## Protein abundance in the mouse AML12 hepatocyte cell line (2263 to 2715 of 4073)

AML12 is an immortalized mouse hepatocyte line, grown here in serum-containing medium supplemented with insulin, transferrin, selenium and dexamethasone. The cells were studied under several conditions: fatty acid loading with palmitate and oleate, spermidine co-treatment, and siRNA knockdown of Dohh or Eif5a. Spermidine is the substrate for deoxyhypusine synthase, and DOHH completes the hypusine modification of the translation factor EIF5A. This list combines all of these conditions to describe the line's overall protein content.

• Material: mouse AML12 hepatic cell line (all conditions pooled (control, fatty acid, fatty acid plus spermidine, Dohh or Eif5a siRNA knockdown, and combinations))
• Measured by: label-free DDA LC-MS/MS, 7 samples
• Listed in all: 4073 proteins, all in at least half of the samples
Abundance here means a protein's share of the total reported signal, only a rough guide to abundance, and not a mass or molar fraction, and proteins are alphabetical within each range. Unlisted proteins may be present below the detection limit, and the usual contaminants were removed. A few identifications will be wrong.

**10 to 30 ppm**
• A0A068F126 (Glyco-gag polyprotein)
• A1E5T5 (Tctex-1)
• Abcc1 (ATP-binding cassette, sub-family C (CFTR/MRP), member 1)
• Abcd3 (ATP-binding cassette sub-family D member 3)
• Abcg2 (ATP-binding cassette sub-family G member 2)
• Acsl3 (Fatty acid CoA ligase Acsl3)
• Actr1b (Beta-centractin)
• Adam9 (Disintegrin and metalloproteinase domain-containing protein 9)
• Ado (2-aminoethanethiol dioxygenase)
• Adpgk (ADP-dependent glucokinase)
• Adprs (ADP-ribosylhydrolase ARH3)
• Aga (Aspartylglucosaminidase)
• Agfg2 (Arf-GAP domain and FG repeat-containing protein 2)
• Aida (Axin interactor, dorsalization-associated protein)
• Akr1e2 (1,5-anhydro-D-fructose reductase)
• Akt1 (RAC-alpha serine/threonine-protein kinase)
• Aldh1l1 (Cytosolic 10-formyltetrahydrofolate dehydrogenase)
• Aldh3b1 (Aldehyde dehydrogenase)
• Alg2 (Alpha-1,3/1,6-mannosyltransferase ALG2)
• Alg5 (Dolichyl-phosphate beta-glucosyltransferase)
• Alkbh5 (RNA demethylase ALKBH5)
• Anapc4 (Anaphase-promoting complex subunit 4)
• Ap3s1 (Adaptor-related protein complex 3, sigma 1 subunit)
• Aqr (RNA helicase aquarius)
• Arfgef1 (Brefeldin A-inhibited guanine nucleotide-exchange protein 1)
• Arglu1 (Arginine and glutamate-rich protein 1)
• Arhgef5 (Rho guanine nucleotide exchange factor 5)
• Arhgef7 (Rho guanine nucleotide exchange factor 7)
• Arl8a (ADP-ribosylation factor-like protein 8A)
• Armc10 (Armadillo repeat-containing protein 10)
• Arpp19 (cAMP-regulated phosphoprotein 19)
• Arsa (Arylsulfatase A)
• Ash2l (Set1/Ash2 histone methyltransferase complex subunit ASH2)
• Asph (Aspartyl/asparaginyl beta-hydroxylase)
• Atp2b4 (Calcium-transporting ATPase)
• Atp6v0a1 (V-type proton ATPase 116 kDa subunit a 1)
• Atp6v1d (V-type proton ATPase subunit D)
• Atxn2 (Ataxin-2)
• Atxn7l3b (Ataxin-7-like protein 3B)
• Aup1 (Lipid droplet-regulating VLDL assembly factor AUP1)
• Bcl2l1 (Apoptosis regulator Bcl-X)
• Brd4 (Bromodomain-containing protein 4)
• Brk1 (Protein BRICK1)
• Brox (BRO1 domain-containing protein BROX)
• C330007P06Rik (RIKEN cDNA C330007P06 gene)
• Ca13 (Carbonic anhydrase 13)
• Cadm1 (Cell adhesion molecule 1)
• Carmil1 (F-actin-uncapping protein LRRC16A)
• Carnmt1 (Carnosine N-methyltransferase)
• Cav2 (Caveolin-2)
• Ccdc124 (Coiled-coil domain-containing protein 124)
• Cd82 (Tetraspanin)
• Cdc16 (Cell division cycle protein 16 homolog)
• Cdc73 (Parafibromin)
• Cdh17 (Uncharacterized protein)
• Cep55 (Centrosomal protein of 55 kDa)
• Cfdp1 (Craniofacial development protein 1)
• Chmp1a (Charged multivesicular body protein 1a)
• Chmp1b (Charged multivesicular body protein 1b)
• Chmp3 (Charged multivesicular body protein 3)
• Chmp5 (Charged multivesicular body protein 5)
• Cirbp (Cold-inducible RNA-binding protein)
• Cisd2 (CDGSH iron-sulfur domain-containing protein 2)
• Clpb (Caseinolytic peptidase B protein homolog)
• Cmtr1 (Cap methyltransferase 1)
• Cnot3 (CCR4-NOT transcription complex subunit 3)
• Cog2 (Component of oligomeric Golgi complex 2)
• Cog4 (Conserved oligomeric Golgi complex subunit 4)
• Commd4 (COMM domain-containing protein 4)
• Commd5 (COMM domain-containing protein 5)
• Commd8 (COMM domain containing 8)
• Commd9 (COMM domain-containing protein 9)
• Cpq (Carboxypeptidase Q)
• Cpsf2 (Cleavage and polyadenylation specificity factor subunit 2)
• Cpsf3 (Uncharacterized protein)
• Creld2 (Protein disulfide isomerase Creld2)
• Crlf3 (Cytokine receptor-like factor 3)
• Crnkl1 (Crooked neck-like protein 1)
• Cryzl1 (Quinone oxidoreductase-like protein 1)
• Csnk1d (Casein kinase I isoform delta)
• Ctcf (Transcriptional repressor CTCF)
• Cyb5r1 (NADH-cytochrome b5 reductase 1)
• Czib (CXXC motif containing zinc binding protein)
• Dap (Death-associated protein 1)
• Dbn1 (Drebrin)
• Dcaf13 (DDB1- and CUL4-associated factor 13)
• Dcakd (Dephospho-CoA kinase domain-containing protein)
• Ddx54 (ATP-dependent RNA helicase DDX54)
• Dennd10 (DENN domain-containing protein 10)
• Derl1 (Derlin)
• Dhodh (Dihydroorotate dehydrogenase (quinone), mitochondrial)
• Dhrs3 (Short-chain dehydrogenase/reductase 3)
• Dnajb1 (J domain-containing protein)
• Dnajc9 (DnaJ homolog subfamily C member 9)
• Dnm2 (Dynamin-2)
• Dnph1 (5-hydroxymethyl-dUMP N-hydrolase)
• Dock1 (Dedicator of cytokinesis protein 1)
• Dohh (Deoxyhypusine hydroxylase)
• Drap1 (Dr1-associated corepressor)
• Dus3l (tRNA-dihydrouridine(47) synthase)
• Dut (Deoxyuridine 5'-triphosphate nucleotidohydrolase)
• Ece1 (Endothelin-converting enzyme 1)
• Echdc1 (Ethylmalonyl-CoA decarboxylase)
• Echdc3 (Enoyl-CoA hydratase domain-containing protein 3, mitochondrial)
• Eefsec (Tr-type G domain-containing protein)
• Eif2ak2 (Interferon-induced, double-stranded RNA-activated protein kinase)
• Eif2b1 (Translation initiation factor eIF-2B subunit alpha)
• Eif4ebp1 (Uncharacterized protein)
• Elp3 (Elongator complex protein 3)
• Emc3 (ER membrane protein complex subunit 3)
• Emc8 (ER membrane protein complex subunit 8)
• Enpp4 (Bis(5'-adenosyl)-triphosphatase enpp4)
• Epha2 (Ephrin type-A receptor 2)
• Epn1 (Epsin-1)
• Eppk1 (Epiplakin)
• Erbin (Erbb2 interacting protein)
• Exosc10 (Exosome complex component 10)
• Exosc4 (Exosome complex component RRP41)
• Fahd1 (Oxaloacetate tautomerase FAHD1, mitochondrial)
• Fbxo6 (F-box only protein 6)
• Fcho2 (F-BAR domain only protein 2)
• Fdx1 (Adrenodoxin, mitochondrial)
• Fdxr (NADPH:adrenodoxin oxidoreductase, mitochondrial)
• Fhip2a (FHF complex subunit HOOK interacting protein 2A)
• Fhod1 (FH1/FH2 domain-containing protein 1)
• Fkbp8 (Peptidyl-prolyl cis-trans isomerase FKBP8)
• FRRS1 (Ferric-chelate reductase 1)
• Ftsj3 (pre-rRNA 2'-O-ribose RNA methyltransferase FTSJ3)
• Gabpa (GA-binding protein alpha chain)
• Galk2 (Uncharacterized protein)
• Galnt1 (Polypeptide N-acetylgalactosaminyltransferase 1)
• Galnt2 (Polypeptide N-acetylgalactosaminyltransferase)
• Gamt (Guanidinoacetate N-methyltransferase)
• Gatad2a (Transcriptional repressor p66 alpha)
• Gca (Grancalcin)
• Gcsh (Glycine cleavage system H protein, mitochondrial)
• Get4 (Golgi to ER traffic protein 4 homolog)
• Gfm2 (Ribosome-releasing factor 2, mitochondrial)
• Gga1 (ADP-ribosylation factor-binding protein GGA1)
• Ghitm (Growth hormone-inducible transmembrane protein)
• Gid8 (Glucose-induced degradation protein 8 homolog)
• Gimd1 (GTPase IMAP family member GIMD1)
• Git1 (ARF GTPase-activating protein GIT1)
• Gm27029 (Predicted gene, 27029)
• Gmppa (NTP_transferase domain-containing protein)
• Gna11 (Uncharacterized protein)
• Gosr2 (Golgi SNAP receptor complex member 2)
• Gprc5c (G protein-coupled receptor, family C, group 5, member C)
• Gpt2 (Alanine aminotransferase 2)
• Grb7 (Growth factor receptor-bound protein 7)
• Gripap1 (GRIP1-associated protein 1)
• Gsk3a (Glycogen synthase kinase-3 alpha)
• Gstm5 (Glutathione S-transferase Mu 5)
• Gstz1 (Maleylacetoacetate isomerase)
• Gtf3c1 (B-block_TFIIIC domain-containing protein)
• Gtf3c4 (Uncharacterized protein)
• H1-1 (Histone H1.1)
• Hacd3 (Very-long-chain (3R)-3-hydroxyacyl-CoA dehydratase 3)
• Hat1 (Histone acetyltransferase type B catalytic subunit)
• Hccs (Cytochrome c heme lyase)
• Hdac6 (Hdac6 protein)
• Hdgfl2 (Hepatoma-derived growth factor-related protein 2)
• Hdhd2 (Haloacid dehalogenase-like hydrolase domain-containing protein 2)
• Hdhd3 (Haloacid dehalogenase-like hydrolase domain-containing protein 3)
• Hebp1 (Heme-binding protein 1)
• Hikeshi (Protein Hikeshi)
• Hm13 (Signal peptide peptidase)
• Hspbp1 (Hsp70-binding protein 1)
• Htatsf1 (17S U2 SnRNP complex component HTATSF1)
• Igbp1 (Immunoglobulin-binding protein 1)
• Igfbp7 (Insulin-like growth factor-binding protein 7)
• Ikbkb (Inhibitor of nuclear factor kappa-B kinase subunit beta)
• Ikbke (Protein kinase domain-containing protein)
• Impdh1 (Inosine-5'-monophosphate dehydrogenase)
• Ints1 (Integrator complex subunit 1)
• Ints9 (Integrator complex subunit 9)
• Iscu (Iron-sulfur cluster assembly enzyme ISCU, mitochondrial)
• Isoc1 (Isochorismatase domain-containing protein 1)
• Itga6 (Itga6 protein)
• Kdm2a (Lysine-specific demethylase 2A)
• Kgd4 (Alpha-ketoglutarate dehydrogenase component 4)
• Kif1c (MKIAA0706 protein)
• Kif21a (Kinesin-like protein KIF21A)
• Klc4 (Kinesin light chain 4)
• Kpna6 (Importin subunit alpha)
• Krt7 (Keratin, type II cytoskeletal 7)
• Lamc1 (Laminin subunit gamma-1)
• Lamtor2 (Ragulator complex protein LAMTOR2)
• Larp4 (La-related protein 4)
• Las1l (Ribosomal biogenesis protein LAS1L)
• Ldlr (Low-density lipoprotein receptor)
• Lgalsl (Galectin-related protein)
• Limd2 (LIM domain-containing protein 2)
• Lmf2 (Lipase maturation factor 2)
• Lnpep (Leucyl-cystinyl aminopeptidase)
• Lrrc1 (MKIAA4018 protein)
• Lrrc40 (Leucine-rich repeat-containing protein 40)
• Lrrfip2 (Leucine-rich repeat flightless-interacting protein 2)
• Lsm12 (Protein LSM12)
• Lsr (Lipolysis-stimulated lipoprotein receptor)
• Lyar (Cell growth-regulating nucleolar protein)
• Maip1 (m-AAA protease-interacting protein 1, mitochondrial)
• Map1lc3b (Microtubule-associated protein 1 light chain 3 beta)
• Map2k3 (Protein kinase domain-containing protein)
• Map3k20 (Mitogen-activated protein kinase kinase kinase 20)
• Mavs (Mitochondrial antiviral-signaling protein)
• Mbd3 (Methyl-CpG-binding domain protein 3)
• Mcrip1 (Mapk-regulated corepressor-interacting protein 1)
• Mettl26 (Methyltransferase-like 26)
• Mfap1b (Microfibrillar-associated protein 1B)
• Mfsd10 (Major facilitator superfamily domain-containing protein 10)
• Micu2 (Calcium uptake protein 2, mitochondrial)
• Mospd2 (Motile sperm domain-containing protein 2)
• Mpp1 (55 kDa erythrocyte membrane protein)
• Mre11a (Double-strand break repair protein)
• Mrpl1 (Large ribosomal subunit protein uL1m)
• Mrpl10 (Large ribosomal subunit protein uL10m)
• Mrpl16 (Large ribosomal subunit protein uL16m)
• Mrpl21 (Large ribosomal subunit protein bL21m)
• Mrpl23 (Large ribosomal subunit protein uL23m)
• Mrpl28 (Large ribosomal subunit protein bL28m)
• Mrpl38 (Large ribosomal subunit protein mL38)
• Mrpl45 (Large ribosomal subunit protein mL45)
• Mrpl47 (Large ribosomal subunit protein uL29m)
• Mrpl48 (Large ribosomal subunit protein mL48)
• Mrps10 (28S ribosomal protein S10, mitochondrial)
• Mrps16 (Small ribosomal subunit protein bS16m)
• Mrps17 (Small ribosomal subunit protein uS17m)
• Mrps26 (Small ribosomal subunit protein mS26)
• Mrps28 (Small ribosomal subunit protein bS1m)
• Mrps31 (Small ribosomal subunit protein mS31)
• Mrps5 (Small ribosomal subunit protein uS5m)
• Mrps7 (Small ribosomal subunit protein uS7m)
• Mrps9 (Uncharacterized protein)
• Msln (Mesothelin)
• Myo5a (Unconventional myosin-Va)
• Nceh1 (Neutral cholesterol ester hydrolase 1)
• Ncoa5 (Nuclear receptor coactivator 5)
• Ndc1 (Nucleoporin NDC1)
• Ndufa11 (Complex I-B14.7)
• Ndufa7 (Complex I-B14.5a)
• Ndufb1 (NADH dehydrogenase [ubiquinone] 1 beta subcomplex subunit 1)
• Ndufb11 (NADH dehydrogenase [ubiquinone] 1 beta subcomplex subunit 11, mitochondrial)
• Ndufb5 (Complex I-SGDH)
• Ndufb8 (NADH dehydrogenase [ubiquinone] 1 beta subcomplex subunit 8, mitochondrial)
• Ndufc2 (NADH dehydrogenase [ubiquinone] 1 subunit C2)
• Ndufs8 (Complex I-23kD)
• Nemf (Ribosome quality control complex subunit NEMF)
• Nme7 (Nucleoside diphosphate kinase homolog 7)
• Nmi (N-myc (And STAT) interactor)
• Nmt2 (Glycylpeptide N-tetradecanoyltransferase 2)
• Noc4l (Uncharacterized protein)
• Nol10 (Nucleolar protein 10)
• Nol6 (Nucleolar protein 6)
• Nop10 (H/ACA ribonucleoprotein complex subunit 3)
• Nop14 (Nucleolar protein 14)
• Nop16 (Nucleolar protein 16)
• Nosip (Nitric oxide synthase-interacting protein)
• Nt5c3b (7-methylguanosine phosphate-specific 5'-nucleotidase)
• Nup58 (Nucleoporin p58/p45)
• Nxt1 (NTF2-related export protein 1)
• Ociad1 (OCIA domain-containing protein 1)
• Ogfr (OGFr_N domain-containing protein)
• Oplah (5-oxoprolinase)
• Osgep (Probable tRNA N6-adenosine threonylcarbamoyltransferase)
• Otud4 (OTU domain-containing protein 4)
• Oxnad1 (Oxidoreductase NAD-binding domain-containing protein 1)
• P4ha1 (Procollagen-proline 4-dioxygenase)
• Palmd (Palmdelphin)
• Papola (Polynucleotide adenylyltransferase)
• Pbdc1 (Protein PBDC1)
• Pcid2 (Pcid2 protein)
• Pcm1 (Pericentriolar material 1)
• Pcx (Pyruvate carboxylase)
• Pcyox1l (Prenylcysteine oxidase 1-like)
• Pdlim2 (PDZ and LIM domain protein 2)
• Pecr (Peroxisomal trans-2-enoyl-CoA reductase)
• Pelo (Protein pelota homolog)
• Pfkp (ATP-dependent 6-phosphofructokinase)
• Pgpep1 (Pyroglutamyl-peptidase 1)
• Phactr4 (Phosphatase and actin regulator 4)
• Phf3 (PHD finger protein 3)
• Phf6 (PHD finger protein 6)
• Pigs (Uncharacterized protein)
• Pih1d1 (PIH1 domain-containing protein 1)
• Pip4k2c (Phosphatidylinositol 5-phosphate 4-kinase type-2 gamma)
• Pip4p2 (Type 2 phosphatidylinositol 4,5-bisphosphate 4-phosphatase)
• Pkn2 (Serine/threonine-protein kinase N2)
• Plod3 (Multifunctional procollagen lysine hydroxylase and glycosyltransferase LH3)
• Pls1 (Plastin-1)
• Pmm2 (Phosphomannomutase)
• Pno1 (RNA-binding protein PNO1)
• Podxl (Podocalyxin)
• Pola2 (DNA polymerase alpha subunit B)
• Polr1f (TWIST neighbor)
• Pon3 (Serum paraoxonase/lactonase 3)
• Pop1 (Processing of 1, ribonuclease P/MRP family, (S. cerevisiae))
• Ppm1a (Protein phosphatase 1A)
• Ppox (Protoporphyrinogen oxidase)
• Ppp1r18 (2310014H01Rik protein)
• Ppp1r9b (Neurabin-2)
• Ppp4c (Serine/threonine-protein phosphatase 4 catalytic subunit)
• Ppp4r1 (Serine/threonine-protein phosphatase 4 regulatory subunit 1)
• Praf2 (PRA1 family protein 2)
• Preb (Uncharacterized protein)
• Prim1 (DNA primase)
• Prkab1 (AMPKBI domain-containing protein)
• Prmt3 (Protein arginine N-methyltransferase 3)
• Prorsd1 (Prolyl-tRNA synthetase associated domain-containing protein 1)
• Prpf3 (U4/U6 small nuclear ribonucleoprotein Prp3)
• Prpf38a (Pre-mRNA-splicing factor 38A)
• Prpf38b (Pre-mRNA-splicing factor 38B)
• Prpsap1 (Phosphoribosyl pyrophosphate synthase-associated protein 1)
• Prrc1 (Protein PRRC1)
• Psme3ip1 (PSME3-interacting protein)
• Psmf1 (Proteasome inhibitor PI31 subunit)
• Psmg3 (Proteasome assembly chaperone 3)
• Pycr1 (Pyrroline-5-carboxylate reductase 1, mitochondrial)
• Q9D937 (Uncharacterized protein C11orf98 homolog)
• Qki (KH domain-containing RNA-binding protein QKI)
• Rab22a (Ras-related protein Rab-22A)
• Rab3gap1 (Rab3 GTPase-activating protein catalytic subunit)
• Rab5b (small monomeric GTPase)
• Rab9 (RAB9, member RAS oncogene family)
• Rabep2 (Rab GTPase-binding effector protein 2)
• Rabggta (Geranylgeranyl transferase type-2 subunit alpha)
• Rabif (Guanine nucleotide exchange factor MSS4)
• Rap1gds1 (Rap1 GTPase-GDP dissociation stimulator 1)
• Rap2c (Ras-related protein Rap-2c)
• Rbm17 (Splicing factor 45)
• Rbm42 (RNA-binding protein 42)
• Rdh10 (Retinol dehydrogenase 10)
• Relch (RAB11-binding protein RELCH)
• Rfc3 (AAA domain-containing protein)
• Rfc4 (Replication factor C subunit 4)
• Rfc5 (AAA domain-containing protein)
• Rheb (GTP-binding protein Rheb)
• Rhoc (Rho-related GTP-binding protein RhoC)
• Rhot2 (Mitochondrial Rho GTPase 2)
• Rnf20 (E3 ubiquitin-protein ligase BRE1A)
• Rnf40 (E3 ubiquitin-protein ligase BRE1B)
• Rpl7l1 (Large ribosomal subunit protein uL30-like 1)
• Rrbp1 (MKIAA1398 protein)
• Rrp1 (Ribosomal RNA processing protein 1 homolog A)
• Rrp15 (RRP15-like protein)
• Rsf1 (Remodeling and spacing factor 1)
• Saal1 (Synoviocyte proliferation-associated in collagen-induced arthritis 1)
• Samd9l (Sterile alpha motif domain-containing protein 9-like)
• Sar1a (Uncharacterized protein)
• Scd3 (Acyl-CoA desaturase 3)
• Scyl2 (SCY1-like protein 2)
• Sdsl (Serine dehydratase-like)
• Sec16a (Protein transport protein Sec16A)
• Selenof (Selenoprotein F)
• Sfr1 (Swi5-dependent recombination DNA repair protein 1 homolog)
• Siae (Sialate O-acetylesterase)
• Sigirr (Single Ig IL-1-related receptor)
• Slc39a7 (Solute carrier family 39)
• Smad4 (Mothers against decapentaplegic homolog 4)
• Smarcad1 (SWI/SNF-related matrix-associated actin-dependent regulator of chromatin subfamily A containing DEAD/H box 1)
• Smarcd2 (SWI/SNF-related matrix-associated actin-dependent regulator of chromatin subfamily D member 2)
• Smndc1 (Survival of motor neuron-related-splicing factor 30)
• Smtnl2 (Smoothelin-like protein 2)
• Snrnp27 (U4/U6.U5 small nuclear ribonucleoprotein 27 kDa protein)
• Snx9 (Sorting nexin)
• Spag7 (Sperm-associated antigen 7)
• Spag9 (JNK-interacting leucine zipper protein long form)
• Spats2 (Spermatogenesis-associated serine-rich protein 2)
• Spats2l (SPATS2-like protein)
• Spg21 (Maspardin)
• Spryd4 (SPRY domain-containing protein 4)
• Srp9 (Signal recognition particle 9 kDa protein)
• Srprb (Signal recognition particle receptor subunit beta)
• Srsf4 (Serine/arginine-rich-splicing factor 4)
• Stam (Uncharacterized protein)
• Stam2 (Signal transducing adapter molecule 2)
• Stambp (MPN domain-containing protein)
• Stau1 (Uncharacterized protein)
• Stim1 (Stromal interaction molecule 1)
• Stk3 (Serine/threonine-protein kinase 3)
• Stk38 (Serine/threonine-protein kinase 38)
• Strn3 (Striatin-3)
• Stx4 (Syntaxin-4)
• Supt4h1a (Transcription elongation factor SPT4-A)
• Swi5 (DNA repair protein SWI5 homolog)
• Syap1 (Synapse-associated protein 1)
• Synj2bp (Synaptojanin-2-binding protein)
• Sypl1 (Synaptophysin-like protein 1)
• Tbl3 (Transducin beta-like protein 3)
• Tbpl2 (TATA box-binding protein-like 2)
• Tex10 (Testis-expressed protein 10)
• Thnsl2 (Threonine synthase-like 2)
• Thoc7 (THO complex subunit 7 homolog)
• Timm23 (Mitochondrial import inner membrane translocase subunit TIM23)
• Tmbim6 (Bax inhibitor 1)
• Tmed5 (Transmembrane emp24 domain-containing protein 5)
• Tmem11 (Transmembrane protein 11, mitochondrial)
• Tmem14c (Transmembrane protein 14C)
• Tmem167a (Protein kish-A)
• Tmem263 (Transmembrane protein 263)
• Tmem63a (Mechanosensitive cation channel TMEM63A)
• Tmem87a (Transmembrane protein 87A)
• Tmlhe (Trimethyllysine dioxygenase, mitochondrial)
• Tns3 (Tensin-3)
• Tollip (CUE domain-containing protein)
• Tom1l2 (TOM1-like protein 2)
• Tomm20 (Mitochondrial import receptor subunit TOM20 homolog)
• Top2a (DNA topoisomerase 2-alpha)
• Tp53bp1 (TP53-binding protein 1)
• Tram1 (Translocating chain-associated membrane protein)
• Trir (Telomerase RNA component interacting RNase)
• Trmt1 (tRNA (guanine(26)-N(2))-dimethyltransferase)
• Trmt2a (Uncharacterized protein)
• Trmt5 (tRNA (guanine(37)-N(1))-methyltransferase)
• Trmt61a (tRNA (adenine(58)-N(1))-methyltransferase catalytic subunit TRMT61A)
• Tsr1 (Pre-rRNA-processing protein TSR1 homolog)
• Ttc9c (Tetratricopeptide repeat protein 9C)
• Txndc9 (Thioredoxin domain-containing protein 9)
• Ubap2 (Ubiquitin-associated protein 2)
• Ube2g1 (Ubiquitin-conjugating enzyme E2 G1)
• Ube4b (Ubiquitin conjugation factor E4 B)
• Ubfd1 (Ubiquitin domain-containing protein UBFD1)
• Ubl4a (Ubiquitin-like protein 4A)
• Ubl5 (Ubiquitin-like protein 5)
• Ublcp1 (Ubiquitin-like domain-containing CTD phosphatase 1)
• Uevld (Ubiquitin-conjugating enzyme E2 variant 3)
• Ugt2b34 (UDP-glucuronosyltransferase)
• Unc119b (Protein unc-119 homolog B)
• Unc45a (Protein unc-45 homolog A)
• Usp19 (Ubiquitin carboxyl-terminal hydrolase 19)
• Utp14a (U3 small nucleolar RNA-associated protein 14 homolog A)
• Vkorc1 (Vitamin K epoxide reductase complex subunit 1)
• Vps25 (Vacuolar protein-sorting-associated protein 25)
• Vps36 (Vacuolar protein-sorting-associated protein 36)
• Vrk1 (Serine/threonine-protein kinase VRK1)
• Vti1a (Vesicle transport through interaction with t-SNAREs homolog 1A)
• Wapl (Wings apart-like protein homolog)
• Washc1 (WASH complex subunit 1)
• Washc3 (WASH complex subunit 3)
• Wdr11 (WD repeat-containing protein 11)
• Wipi1 (WD repeat domain phosphoinositide-interacting protein 1)
• Xab2 (Uncharacterized protein)
• Xpot (Exportin-T)
• Xrn1 (5'-3' exoribonuclease 1)
• Ylpm1 (YLP motif-containing protein 1)
• Yme1l1 (ATP-dependent zinc metalloprotease YME1L1)
• Zc3h11a (Zinc finger CCCH domain-containing protein 11A)
• Zc3hav1 (Zinc finger CCCH-type antiviral protein 1)
• Zc3hc1 (Uncharacterized protein)
• Zfp622 (C2H2-type domain-containing protein)
• Zfp638 (Zinc finger protein 638)
• Zpr1 (Zinc finger protein ZPR1)
• Zwint (Outer kinetochore KNL1 complex subunit ZWINT)